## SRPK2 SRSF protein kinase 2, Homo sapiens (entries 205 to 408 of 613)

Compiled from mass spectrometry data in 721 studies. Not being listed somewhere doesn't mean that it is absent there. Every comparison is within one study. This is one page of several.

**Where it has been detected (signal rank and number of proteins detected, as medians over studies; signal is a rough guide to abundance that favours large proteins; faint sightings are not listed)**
* Huh7 cells (Homo sapiens with Severe acute respiratory syndrome coronavirus 2)  rank 3100 of 7600 (1 study)
* HAP1 cells  rank 3000 of 7100 (10 studies, middle half 2300 to 3400)
* Kasumi-1 cells  rank 2300 of 4200 (3 studies, 1800 to 3800)
* Hs 578T cells  rank 2700 of 5800 (1 study)
* glioma stem cells  rank 3300 of 8500 (2 studies, 1800 to 4800)
* SK-N-SH cells (Homo sapiens with West Nile virus)  rank 2000 of 3200 (1 study)
* HT-1080 cells  rank 3300 of 8200 (3 studies, 2800 to 3500)
* SK-BR-3 cells  rank 2700 of 5700 (2 studies, 1600 to 3900)
* HT-29 cells  rank 3100 of 7500 (5 studies, 2200 to 3400)
* A375 cells  rank 2800 of 6100 (11 studies, middle half 2400 to 3700)
* Ishikawa cells  rank 2600 of 5400 (2 studies, 2300 to 3000)
* astrocytes (Homo sapiens with Human immunodeficiency virus 1 with Severe acute respiratory syndrome coronavirus 2)  rank 2700 of 5600 (1 study)
* SUM159PT cells  rank 2900 of 6400 (3 studies, 2800 to 3200)
* BT40 cells  rank 2500 of 4600 (1 study)
* H4 cells  rank 2600 of 5100 (1 study)
* HD-MB03 cells  rank 2400 of 4300 (2 studies, 2300 to 2500)
* sperm  rank 2600 of 5000 (4 studies, 2000 to 2900)
* pluripotent stem cell-derived neurons  rank 2300 of 4100 (1 study)
* U251 cells  rank 3000 of 6600 (2 studies, 2800 to 3100)
* differentiated neurons  rank 2100 of 3200 (1 study)
* HEK293A cells  rank 2400 of 4400 (1 study)
* naive T cells  rank 2700 of 5400 (1 study)
* HaCaT cells (Homo sapiens with Human alphaherpesvirus 1)  rank 2800 of 5800 (1 study)
* SK-N-SH cells (Homo sapiens with Japanese encephalitis virus)  rank 2100 of 3200 (1 study)
* stem cell-derived cerebral organoids  rank 2700 of 5600 (1 study)
* LS180 cells  rank 3800 of 11000 (1 study)
* TT cells  rank 3300 of 8100 (1 study)
* astrocytes (Homo sapiens with Severe acute respiratory syndrome coronavirus 2)  rank 2700 of 5600 (1 study)
* KURAMOCHI cells  rank 2600 of 5100 (1 study)
* Huh7 cells  rank 3200 of 7500 (8 studies, middle half 2900 to 3300)
* urothelial cells (Homo sapiens with BK polyomavirus)  rank 3200 of 7500 (1 study)
* iPSC-derived cardioids  rank 2500 of 4600 (1 study)
* cerebellum  rank 2300 of 3700 (2 studies, 2200 to 2400)
* U2OS cells  rank 3100 of 7000 (10 studies, middle half 2500 to 3300)
* frontal cortex  rank 2200 of 3700 (3 studies, 1300 to 2300)
* ALL-SIL cells  rank 2100 of 3300 (1 study)
* aortic endothelial cells  rank 3400 of 8600 (1 study)
* HepG2 cells  rank 3300 of 8000 (10 studies, middle half 2900 to 3800)
* pleura  rank 2800 of 5500 (1 study)
* 293T cells (Homo sapiens with Severe acute respiratory syndrome coronavirus 2)  rank 3200 of 7600 (1 study)
* ovarian tumor  rank 3200 of 7300 (3 studies, 3100 to 4400)
* MCF10A cells  rank 3200 of 7200 (5 studies, 1400 to 3900)
* lung adenocarcinoma cells  rank 3200 of 7100 (2 studies, 2400 to 3900)
* A375R cells  rank 2800 of 5600 (1 study)
* 293T cells  rank 3300 of 7600 (1 study)
* tonsil  rank 2700 of 5000 (1 study)
* coronary artery smooth muscle cells  rank 2300 of 3800 (1 study)
* MEG-01 cells  rank 3200 of 7300 (2 studies, 2400 to 4100)
* SK-N-BE(2) cells  rank 3100 of 6800 (2 studies, 2400 to 3800)
* lung endothelial cells  rank 3500 of 8500 (1 study)
* A673 cells  rank 2900 of 5900 (2 studies, 2400 to 3400)
* OMM2.5 cells  rank 2200 of 3400 (1 study)
* monocyte-derived macrophages  rank 2700 of 5000 (2 studies, 1600 to 3800)
* neuroepithelial stem cells  rank 2200 of 3200 (1 study)
* cancer cell lines  rank 3200 of 6900 (2 studies, 2800 to 3600)
* iPSC-derived astrocytes (Homo sapiens with JC polyomavirus)  rank 3300 of 7600 (1 study)
* osteosarcoma cells  rank 3200 of 7100 (1 study)
* foreskin fibroblasts  rank 3300 of 7200 (1 study)
* RS4;11 cells  rank 2900 of 5800 (1 study)
* BT-549 cells  rank 3300 of 7200 (2 studies, 3100 to 3400)
* white matter  rank 3200 of 6900 (1 study)
* HCT116 cells  rank 3100 of 6500 (18 studies, middle half 2800 to 3700)
* PC-3 cells  rank 3400 of 7500 (4 studies, 2500 to 3800)
* A549 cells (Homo sapiens with Influenza B virus)  rank 2800 of 5300 (1 study)
* brain endothelial cells  rank 3600 of 8500 (1 study)
* COR-L24 cells  rank 3600 of 8500 (1 study)
* H1299 cells  rank 3400 of 7500 (2 studies, 3100 to 3600)
* KM12L4a cells  rank 2900 of 5600 (1 study)
* skin  rank 2800 of 5100 (2 studies, 2400 to 3100)
* kidney endothelial cells  rank 3600 of 8500 (1 study)
* RCC4 cells  rank 3100 of 6300 (1 study)
* LX-2 cells  rank 3300 of 7300 (2 studies, 3100 to 3600)
* NCI-H2030 cells  rank 3100 of 6200 (1 study)
* myocardium  rank 3000 of 6000 (1 study)
* IGROV1 cells  rank 2800 of 5200 (1 study)
* AC16 cells (Homo sapiens with Severe acute respiratory syndrome coronavirus 2)  rank 2600 of 4400 (1 study)
* temporal lobe  rank 2400 of 3800 (1 study)
* hTERT RPE-1 cells  rank 3500 of 7800 (2 studies, 2700 to 4200)
* HCT-15 cells  rank 2900 of 5400 (1 study)
* colon goblet cells  rank 3200 of 6800 (1 study)
* SK-N-SH cells (Homo sapiens with Severe acute respiratory syndrome coronavirus 2)  rank 2700 of 4600 (1 study)
* NCI-H292 cells  rank 3100 of 6000 (1 study)
* myoblasts (Homo sapiens with Zika virus)  rank 2300 of 3300 (1 study)
* LP-1 cells  rank 3600 of 8100 (1 study)
* OCI-AML3 cells  rank 2600 of 4300 (3 studies, 2500 to 3600)
* keratinocytes  rank 2600 of 4200 (3 studies, 2600 to 3200)
* mobilized peripheral blood CD34+ cells  rank 3600 of 8300 (1 study)
* myoblasts  rank 2300 of 3400 (1 study)
* cervical squamous cell carcinoma cells  rank 3200 of 6300 (1 study)
* hESC-derived organoids  rank 3400 of 7200 (1 study)
* QBI-293 cells  rank 3400 of 7000 (1 study)
* dermal fibroblasts  rank 3000 of 5700 (4 studies, 1500 to 3400)
* pluripotent stem cells  rank 3000 of 5600 (1 study)
* brain microvascular endothelial cells  rank 3000 of 5300 (3 studies, 2500 to 3600)
* anterior lens capsule  rank 3000 of 5500 (1 study)
* mammary epithelial and breast cancer cell lines  rank 2700 of 4300 (1 study)
* transplanted colon organoids  rank 3300 of 6700 (1 study)
* colon  rank 3100 of 5600 (2 studies, 2600 to 3500)
* umbilical vein endothelial cells  rank 3100 of 5900 (2 studies, 3000 to 3300)
* U937 cells  rank 3000 of 5400 (6 studies, 1900 to 3900)
* CCRF-CEM cells  rank 2500 of 3600 (1 study)
* Huh7 cells (Homo sapiens with SARS coronavirus)  rank 3300 of 6500 (1 study)
* MKL-1 cells (Homo sapiens with Merkel cell polyomavirus)  rank 2600 of 3900 (1 study)
* OVCAR-3 cells  rank 3800 of 8700 (2 studies, 3300 to 4300)
* NIH:OVCAR-3 cells  rank 2900 of 4900 (1 study)
* giant cell tumor of bone cells  rank 3500 of 7000 (1 study)
* Panc-1 cells  rank 3400 of 6600 (5 studies, 2500 to 3700)
* bone marrow mesenchymal stromal cells  rank 3200 of 5800 (1 study)
* mesenchymal stem cells  rank 3500 of 6900 (2 studies, 3000 to 3900)
* liver endothelial cells  rank 3800 of 8400 (1 study)
* NCI-H1975 cells  rank 3700 of 7900 (1 study)
* A549-ACE2 cells  rank 3200 of 5700 (2 studies, 2800 to 3600)
* HMy2.C1R cells  rank 3700 of 7700 (1 study)
* pheochromocytoma cells  rank 2500 of 3600 (1 study)
* monocytes  rank 2600 of 3900 (1 study)
* cardiac endothelial cells  rank 3900 of 8400 (1 study)
* THP-1 macrophages  rank 3300 of 6300 (2 studies, 2300 to 4300)
* osteoblasts  rank 3600 of 7100 (1 study)
* gingival fibroblasts (Homo sapiens with Human alphaherpesvirus 1)  rank 3100 of 5200 (1 study)
* iPSC-derived cardiac cells  rank 3500 of 6800 (1 study)
* limbal epithelial stem cells  rank 2700 of 4100 (1 study)
* pancreatic islets  rank 3500 of 6900 (1 study)
* iPSC-derived midbrain progenitor cells  rank 3500 of 6700 (1 study)
* U1 cells (Homo sapiens with Human immunodeficiency virus 1)  rank 3400 of 6400 (1 study)
* bone marrow mesenchymal stem cells  rank 3600 of 7100 (1 study)
* A549-ACE2 cells (Homo sapiens with Severe acute respiratory syndrome coronavirus 2)  rank 3100 of 5200 (3 studies, 2600 to 3500)
* granulosa cells  rank 3100 of 5200 (2 studies, 2500 to 3600)
* Panc 10.05 cells  rank 3200 of 5500 (1 study)
* occipital cortex  rank 2700 of 3800 (1 study)
* Caco-2 cells  rank 3600 of 7100 (2 studies, 2500 to 4800)
* iPSC-derived cardiomyocyte differentiation culture  rank 2800 of 4400 (1 study)
* A431 cells  rank 3800 of 8000 (2 studies, 3400 to 4300)
* skin tumor  rank 3500 of 6500 (1 study)
* AC16 cells  rank 3500 of 6500 (2 studies, 3300 to 3600)
* leukemic stem/progenitor cells  rank 3800 of 7800 (1 study)
* iPSC-derived astrocytes  rank 3600 of 6800 (3 studies, 2700 to 4200)
* induced hepatocytes  rank 3300 of 5900 (1 study)
* NB4 cells  rank 3400 of 6000 (1 study)
* OKF6/TERT1 cells  rank 2800 of 4100 (1 study)
* A549-ACE2 cells (Homo sapiens with Severe acute respiratory syndrome-related coronavirus)  rank 3000 of 4800 (1 study)
* trophoblast stem cells  rank 2900 of 4400 (1 study)
* blood outgrowth endothelial cells  rank 4000 of 8300 (1 study)
* HL-60 cells  rank 3300 of 5600 (2 studies, 2600 to 4000)
* intermediate monocytes  rank 2800 of 4100 (1 study)
* THP-1 cells  rank 3400 of 6100 (8 studies, middle half 2900 to 4000)
* HK-2 cells (Homo sapiens with Severe acute respiratory syndrome coronavirus 2)  rank 2900 of 4300 (1 study)
* KM12SM cells  rank 3600 of 6700 (1 study)
* RH36 cells  rank 2900 of 4300 (1 study)
* Huh7 xenograft tumor (Homo sapiens with Mus musculus)  rank 2900 of 4400 (1 study)
* lung tumor  rank 3600 of 6600 (3 studies, 3100 to 3700)
* NT2-D1 cells  rank 3100 of 4800 (1 study)
* KBM-7 cells  rank 3900 of 7500 (1 study)
* LPS141 cells  rank 3600 of 6600 (1 study)
* LNCaP cells  rank 3600 of 6400 (4 studies, 2100 to 4500)
* patient-derived tumoroids  rank 3600 of 6600 (1 study)
* lung  rank 4400 of 9800 (2 studies, 3500 to 5400)
* KM12C cells  rank 3700 of 6800 (1 study)
* UT-7 cells  rank 3500 of 5900 (1 study)
* SU.86.86 cells  rank 4100 of 7900 (1 study)
* HFF-1 cells (Homo sapiens with Human betaherpesvirus 5)  rank 3300 of 5100 (1 study)
* NCI-H660 cells  rank 4500 of 9500 (1 study)
* peripheral blood AML blasts  rank 3400 of 5500 (1 study)
* liver sinusoidal endothelial cells  rank 3800 of 6800 (1 study)
* MDA-MB-468 cells  rank 3800 of 6700 (3 studies, 2300 to 3800)
* retinal pigment epithelium  rank 3900 of 7100 (1 study)
* iPSC-derived midbrain dopaminergic neurons  rank 3800 of 6800 (2 studies, 3400 to 4300)
* Calu-3 cells (Homo sapiens with Severe acute respiratory syndrome coronavirus 2)  rank 4100 of 7500 (2 studies, 3400 to 4700)
* hepatic stellate cells  rank 3800 of 6400 (1 study)
* N/TERT keratinocytes  rank 3200 of 4700 (1 study)
* endothelial colony forming cells  rank 4300 of 8300 (1 study)
* liver  rank 4100 of 7500 (2 studies, 3900 to 4300)
* renal proximal tubular epithelial cells (Homo sapiens with BK polyomavirus)  rank 4100 of 7500 (1 study)
* breast  rank 3900 of 6600 (2 studies, 2900 to 4900)
* intestinal epithelial cell monolayers  rank 3500 of 5500 (1 study)
* ME-1 cells  rank 3600 of 5800 (1 study)
* microglia  rank 4100 of 7200 (1 study)
* lentoid bodies  rank 4500 of 8700 (1 study)
* D283 Med cells  rank 4700 of 9600 (1 study)
* OCI-Ly1 cells  rank 4300 of 7900 (1 study)
* pancreatic tumor  rank 4400 of 8200 (2 studies, 3700 to 5000)
* MV4-11 cells  rank 4100 of 7000 (4 studies, 2600 to 4200)
* OCI-AML5 cells  rank 3700 of 5900 (1 study)
* cancer-associated fibroblasts  rank 4000 of 6700 (2 studies, 3100 to 4800)
* AGS cells  rank 3900 of 6500 (2 studies, 3400 to 4400)
* left ventricle  rank 3600 of 5500 (2 studies, 2500 to 4700)
* Caco-2 cells (Homo sapiens with Severe acute respiratory syndrome coronavirus 2)  rank 3900 of 6300 (2 studies, 3000 to 4700)
* pericytes  rank 3900 of 6500 (1 study)
* BE(2)-C cells  rank 4200 of 7400 (1 study)
* BLM cells  rank 4300 of 7700 (1 study)
* synovial fibroblasts  rank 3800 of 6000 (1 study)
* peripheral blood leukemia cells  rank 3700 of 5600 (3 studies, 3500 to 3900)
* SW620 cells  rank 4000 of 6800 (3 studies, 2200 to 4100)
* SKM-1 cells  rank 3800 of 6000 (1 study)
* colon cancer cells  rank 3900 of 6100 (1 study)
* VL-17A cells  rank 3900 of 6100 (1 study)
* AsPC-1 cells  rank 4000 of 6700 (1 study)
* renal proximal tubular epithelial cells  rank 4300 of 7500 (1 study)
* articular chondrocytes  rank 4200 of 7200 (1 study)
* SK-MEL-147 cells  rank 4400 of 8000 (1 study)
* iPSC-derived microglia  rank 4100 of 6700 (2 studies, 3500 to 4600)
* KYSE-270 cells  rank 4500 of 8300 (1 study)
* cultured adipocytes  rank 3900 of 6000 (1 study)
* organotypic epidermis  rank 4100 of 6700 (1 study)
* pericytes (Homo sapiens with Human immunodeficiency virus 1 with Severe acute respiratory syndrome coronavirus 2)  rank 4100 of 6500 (1 study)